Proteome of cultured adipose-derived stromal cells from younger human donors [1-205 of 3077]

Adipose-derived stem (stromal) cells are multipotent mesenchymal progenitors isolated from fat, here from liposuction aspirates of healthy, non-obese adults aged roughly 20 to 40. The cells were expanded for two passages in serum-containing medium, then lysed whole and analysed by label-free mass spectrometry.

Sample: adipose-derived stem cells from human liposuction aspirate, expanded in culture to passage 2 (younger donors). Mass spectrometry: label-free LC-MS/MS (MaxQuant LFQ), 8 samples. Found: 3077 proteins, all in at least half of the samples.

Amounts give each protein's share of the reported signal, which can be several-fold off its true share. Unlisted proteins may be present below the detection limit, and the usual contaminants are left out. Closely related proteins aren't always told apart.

rank,gene name,protein id,name,abundance (%)
1,VIM,P08670,Vimentin,9.4
2,ACTG1,P63261,"Actin, cytoplasmic 2",8.1
3,ACTA2,P62736,"Actin, aortic smooth muscle",3.1
4,H2BC9/H2BC15/H2BC4/…,Q93079,Histone H2B type 1-H,2.3
5,H2AC25/H2AC4/H2AC7,Q7L7L0,Histone H2A type 3,1.6
6,LGALS1,P09382,Galectin-1,1.5
7,GAPDH,P04406,Glyceraldehyde-3-phosphate dehydrogenase,1.2
8,ANXA2,P07355,Annexin A2,1.2
9,TUBA1B,P68363,Tubulin alpha-1B chain,1
10,TUBB4B,P68371,Tubulin beta-4B chain,0.88
11,EEF1A1/EEF1A1P5,P68104,Elongation factor 1-alpha 1,0.86
12,TUBB,P07437,Tubulin beta chain,0.75
13,RPLP1,P05386,Large ribosomal subunit protein P1,0.66
14,H4C1,P62805,Histone H4,0.6
15,S100A6,P06703,Protein S100-A6,0.6
16,TPM2,P07951,Tropomyosin beta chain,0.56
17,TMSB10,P63313,Thymosin beta-10,0.55
18,SERPINH1,P50454,Serpin H1,0.52
19,CSE1L,P55060,Exportin-2,0.51
20,PPIA,P62937,Peptidyl-prolyl cis-trans isomerase A,0.5
21,S100A11,P31949,Protein S100-A11,0.47
22,COL1A1,P02452,Collagen alpha-1(I) chain,0.44
23,RPLP2,P05387,Large ribosomal subunit protein P2,0.41
24,CFL1,P23528,Cofilin-1,0.41
25,HSPA8,P11142,Heat shock cognate 71 kDa protein,0.41
26,PTBP1,P26599,Polypyrimidine tract-binding protein 1,0.39
27,ACTB,P60709,"Actin, cytoplasmic 1",0.39
28,CALM3/CALM2/CALM1,P0DP25,Calmodulin-3,0.37
29,LMNA,P02545,Prelamin-A/C,0.36
30,YWHAE,P62258,14-3-3 protein epsilon,0.36
31,PFN1,P07737,Profilin-1,0.35
32,PKM,P14618,Pyruvate kinase PKM,0.35
33,ENO1,P06733,Alpha-enolase,0.35
34,CALR,P27797,Calreticulin,0.34
35,TAGLN,Q01995,Transgelin,0.31
36,ACTN1,P12814,Alpha-actinin-1,0.31
37,H3C1/H3-4/H3-5,P68431,Histone H3.1,0.29
38,HSPA5,P11021,Endoplasmic reticulum chaperone BiP,0.28
39,H2BC3/H2BC21/H2BC17/…,P33778,Histone H2B type 1-B,0.27
40,AHNAK,Q09666,Neuroblast differentiation-associated protein AHNAK,0.26
41,TPM4,P67936,Tropomyosin alpha-4 chain,0.25
42,LDHA,P00338,L-lactate dehydrogenase A chain,0.25
43,HSP90AB1,P08238,Heat shock protein HSP 90-beta,0.25
44,NPM1,P06748,Nucleophosmin,0.24
45,HSPB1,P04792,Heat shock protein beta-1,0.23
46,HNRNPA1/HNRNPA1L2,P09651,Heterogeneous nuclear ribonucleoprotein A1,0.23
47,RPS27A/UBC/UBB,P62979,Ubiquitin-ribosomal protein eS31 fusion protein,0.22
48,TMSB4X,P62328,Thymosin beta-4,0.22
49,MYL6,P60660,Myosin light polypeptide 6,0.21
50,EIF5A/EIF5AL1,P63241,Eukaryotic translation initiation factor 5A-1,0.21
51,ACTN4,O43707,Alpha-actinin-4,0.21
52,EEF2,P13639,Elongation factor 2,0.21
53,HNRNPC,P07910,Heterogeneous nuclear ribonucleoproteins C1/C2,0.21
54,HNRNPA2B1,P22626,Heterogeneous nuclear ribonucleoproteins A2/B1,0.21
55,TUBA1A/TUBA3D/TUBA3C,Q71U36,Tubulin alpha-1A chain,0.2
56,HSP90B1,P14625,Endoplasmin,0.2
57,RPSA,P08865,Small ribosomal subunit protein uS2,0.2
58,TPI1,P60174,Triosephosphate isomerase,0.19
59,RPS7,P62081,Small ribosomal subunit protein eS7,0.19
60,ALDOA,P04075,Fructose-bisphosphate aldolase A,0.19
61,PPIB,P23284,Peptidyl-prolyl cis-trans isomerase B,0.19
62,ANXA6,P08133,Annexin A6,0.19
63,ANXA1,P04083,Annexin A1,0.18
64,PLEC,Q15149,Plectin,0.18
65,RPLP0,P05388,Large ribosomal subunit protein uL10,0.18
66,TPM3,P06753,Tropomyosin alpha-3 chain,0.18
67,PDIA3,P30101,Protein disulfide-isomerase A3,0.18
68,ANXA5,P08758,Annexin A5,0.18
69,RPL22,P35268,Large ribosomal subunit protein eL22,0.17
70,RPL3,P39023,Large ribosomal subunit protein uL3,0.17
71,RPL23,P62829,Large ribosomal subunit protein uL14,0.17
72,MYH9,P35579,Myosin-9,0.17
73,YWHAZ,P63104,14-3-3 protein zeta/delta,0.17
74,ATP5F1B,P06576,"ATP synthase F(1) complex subunit beta, mitochondrial",0.17
75,EIF4A1,P60842,Eukaryotic initiation factor 4A-I,0.16
76,RPL4,P36578,Large ribosomal subunit protein uL4,0.16
77,FLNA,P21333,Filamin-A,0.16
78,RBM3,P98179,RNA-binding protein 3,0.15
79,TRIM4,Q9C037,E3 ubiquitin-protein ligase TRIM4,0.15
80,CALD1,Q05682,Caldesmon,0.15
81,RACK1,P63244,Small ribosomal subunit protein RACK1,0.15
82,TPM1,P09493,Tropomyosin alpha-1 chain,0.15
83,RPL30,P62888,Large ribosomal subunit protein eL30,0.15
84,RPS24,P62847,Small ribosomal subunit protein eS24,0.15
85,HNRNPK,P61978,Heterogeneous nuclear ribonucleoprotein K,0.15
86,RPS12,P25398,Small ribosomal subunit protein eS12,0.15
87,CLIC1,O00299,Chloride intracellular channel protein 1,0.15
88,CLTC,Q00610,Clathrin heavy chain 1,0.15
89,ACTR3,P61158,Actin-related protein 3,0.14
90,CAP1,Q01518,Adenylyl cyclase-associated protein 1,0.14
91,RPS8,P62241,Small ribosomal subunit protein eS8,0.14
92,RPL31,P62899,Large ribosomal subunit protein eL31,0.14
93,RPL18,Q07020,Large ribosomal subunit protein eL18,0.14
94,RPS13,P62277,Small ribosomal subunit protein uS15,0.14
95,RPL13,P26373,Large ribosomal subunit protein eL13,0.14
96,CAV1,Q03135,Caveolin-1,0.14
97,EEF1G,P26641,Elongation factor 1-gamma,0.14
98,RPL7,P18124,Large ribosomal subunit protein uL30,0.14
99,RPS4X,P62701,"Small ribosomal subunit protein eS4, X isoform",0.14
100,CAVIN1,Q6NZI2,Caveolae-associated protein 1,0.14
101,RPS2,P15880,Small ribosomal subunit protein uS5,0.14
102,RPS15,P62841,Small ribosomal subunit protein uS19,0.14
103,FLNC,Q14315,Filamin-C,0.14
104,TLN1,Q9Y490,Talin-1,0.13
105,TXN,P10599,Thioredoxin,0.13
106,CAPZB,P47756,F-actin-capping protein subunit beta,0.13
107,HSP90AA1,P07900,Heat shock protein HSP 90-alpha,0.13
108,RNH1,P13489,Ribonuclease inhibitor,0.13
109,RPL23A,P62750,Large ribosomal subunit protein uL23,0.13
110,CALU,O43852,Calumenin,0.13
111,CD44,P16070,CD44 antigen,0.13
112,MIF,P14174,Macrophage migration inhibitory factor,0.13
113,HNRNPU,Q00839,Heterogeneous nuclear ribonucleoprotein U,0.13
114,P4HB,P07237,Protein disulfide-isomerase,0.13
115,COL1A2,P08123,Collagen alpha-2(I) chain,0.12
116,HNRNPD,Q14103,Heterogeneous nuclear ribonucleoprotein D0,0.12
117,EEF1B2,P24534,Elongation factor 1-beta,0.12
118,RPS16,P62249,Small ribosomal subunit protein uS9,0.12
119,RPL6,Q02878,Large ribosomal subunit protein eL6,0.12
120,TUBB6,Q9BUF5,Tubulin beta-6 chain,0.12
121,RPS10,P46783,Small ribosomal subunit protein eS10,0.12
122,RPS17,P08708,Small ribosomal subunit protein eS17,0.12
123,SEC16A,O15027,Protein transport protein Sec16A,0.12
124,MSN,P26038,Moesin,0.12
125,TAGLN2,P37802,Transgelin-2,0.12
126,VCP,P55072,Transitional endoplasmic reticulum ATPase,0.12
127,SLC25A6,P12236,ADP/ATP translocase 3,0.11
128,RPL10,P27635,Large ribosomal subunit protein uL16,0.11
129,XRCC5,P13010,X-ray repair cross-complementing protein 5,0.11
130,RPL11,P62913,Large ribosomal subunit protein uL5,0.11
131,YWHAB,P31946,14-3-3 protein beta/alpha,0.11
132,RPL15,P61313,Large ribosomal subunit protein eL15,0.11
133,NME2,P22392,Nucleoside diphosphate kinase B,0.11
134,RPS3A,P61247,Small ribosomal subunit protein eS1,0.11
135,PRDX1,Q06830,Peroxiredoxin-1,0.11
136,CD59,P13987,CD59 glycoprotein,0.11
137,CRYAB,P02511,Alpha-crystallin B chain,0.11
138,ANPEP,P15144,Aminopeptidase N,0.11
139,RPL27A,P46776,Large ribosomal subunit protein uL15,0.11
140,HNRNPL,P14866,Heterogeneous nuclear ribonucleoprotein L,0.11
141,YWHAQ,P27348,14-3-3 protein theta,0.11
142,RPS19,P39019,Small ribosomal subunit protein eS19,0.11
143,ATP5F1A,P25705,"ATP synthase F(1) complex subunit alpha, mitochondrial",0.11
144,LDHB,P07195,L-lactate dehydrogenase B chain,0.11
145,RPL5,P46777,Large ribosomal subunit protein uL18,0.11
146,RPS23,P62266,Small ribosomal subunit protein uS12,0.11
147,PCBP2,Q15366,Poly(rC)-binding protein 2,0.1
148,PDIA6,Q15084,Protein disulfide-isomerase A6,0.1
149,RTN4,Q9NQC3,Reticulon-4,0.1
150,MYO1C,O00159,Unconventional myosin-Ic,0.1
151,RPS26/RPS26P11,P62854,Small ribosomal subunit protein eS26,0.1
152,RPS25,P62851,Small ribosomal subunit protein eS25,0.1
153,GANAB,Q14697,Neutral alpha-glucosidase AB,0.1
154,YWHAG,P61981,14-3-3 protein gamma,0.1
155,SRSF3,P84103,Serine/arginine-rich splicing factor 3,0.1
156,PGK1,P00558,Phosphoglycerate kinase 1,0.1
157,SH3BGRL3,Q9H299,SH3 domain-binding glutamic acid-rich-like protein 3,0.099
158,RPS6,P62753,Small ribosomal subunit protein eS6,0.099
159,RPL7A,P62424,Large ribosomal subunit protein eL8,0.099
160,TNPO1,Q92973,Transportin-1,0.099
161,RPS18,P62269,Small ribosomal subunit protein uS13,0.098
162,RPL27,P61353,Large ribosomal subunit protein eL27,0.098
163,RAN,P62826,GTP-binding nuclear protein Ran,0.097
164,NONO,Q15233,Non-POU domain-containing octamer-binding protein,0.097
165,RPL9,P32969,Large ribosomal subunit protein uL6,0.097
166,THY1,P04216,Thy-1 membrane glycoprotein,0.097
167,COL6A1,P12109,Collagen alpha-1(VI) chain,0.097
168,RPS3,P23396,Small ribosomal subunit protein uS3,0.097
169,PGAM1,P18669,Phosphoglycerate mutase 1,0.096
170,MVP,Q14764,Major vault protein,0.095
171,FAU,P62861,Ubiquitin-like FUBI-ribosomal protein eS30 fusion protein,0.095
172,RAB1B,Q9H0U4,Ras-related protein Rab-1B,0.094
173,RAP1B/RAP1BL,P61224,Ras-related protein Rap-1b,0.094
174,HSPD1,P10809,"60 kDa heat shock protein, mitochondrial",0.093
175,ALDOC,P09972,Fructose-bisphosphate aldolase C,0.092
176,MYL12A,P19105,Myosin regulatory light chain 12A,0.091
177,HMGB1/HMGB1P1,P09429,High mobility group protein B1,0.091
178,NCL,P19338,Nucleolin,0.089
179,HSPB6,O14558,Heat shock protein beta-6,0.089
180,RAB6A,P20340,Ras-related protein Rab-6A,0.087
181,PCBP1,Q15365,Poly(rC)-binding protein 1,0.086
182,CCT6A,P40227,T-complex protein 1 subunit zeta,0.086
183,CANX,P27824,Calnexin,0.086
184,ARF1,P84077,ADP-ribosylation factor 1,0.085
185,RPL21,P46778,Large ribosomal subunit protein eL21,0.084
186,YBX1,P67809,Y-box-binding protein 1,0.084
187,RPS20,P60866,Small ribosomal subunit protein uS10,0.084
188,SFPQ,P23246,"Splicing factor, proline- and glutamine-rich",0.083
189,ITGB1,P05556,Integrin beta-1,0.083
190,HNRNPA3,P51991,Heterogeneous nuclear ribonucleoprotein A3,0.083
191,EIF4H,Q15056,Eukaryotic translation initiation factor 4H,0.083
192,HNRNPDL,O14979,Heterogeneous nuclear ribonucleoprotein D-like,0.083
193,GNB2,P62879,Guanine nucleotide-binding protein G(I)/G(S)/G(T) subunit beta-2,0.082
194,H1-4,P10412,Histone H1.4,0.082
195,RPL8,P62917,Large ribosomal subunit protein uL2,0.082
196,PHB1,P35232,Prohibitin 1,0.08
197,PABPC1/PABPC3,P11940,Polyadenylate-binding protein 1,0.08
198,S100A10,P60903,Protein S100-A10,0.079
199,VDAC1,P21796,Non-selective voltage-gated ion channel VDAC1,0.079
200,RPL17,P18621,Large ribosomal subunit protein uL22,0.079
201,SNRPD1,P62314,Small nuclear ribonucleoprotein Sm D1,0.078
202,MATR3,P43243,Matrin-3,0.078
203,RPS11,P62280,Small ribosomal subunit protein uS17,0.078
204,CCT5,P48643,T-complex protein 1 subunit epsilon,0.078
205,FN1,P02751,Fibronectin,0.078

Vimentin is the most intense protein, and the list carries a clear fibroblast-like signature: collagen type I, its chaperone serpin H1 (HSP47), transgelin, tropomyosins and smooth-muscle actin. This contractile, matrix-producing profile is typical of stromal cells after expansion on plastic.